## Rattus norvegicus Pof1b (POF1B, actin binding protein)

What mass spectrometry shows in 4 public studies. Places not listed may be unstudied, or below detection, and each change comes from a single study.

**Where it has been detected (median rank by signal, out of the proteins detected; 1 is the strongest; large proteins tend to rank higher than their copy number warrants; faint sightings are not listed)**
- prostate	#940 of 3900 (1 study)
- submandibular gland	#1200 of 4700 (1 study)
- colon	#840 of 1800 (1 study)
- spinal cord	#4600 of 7100 (1 study)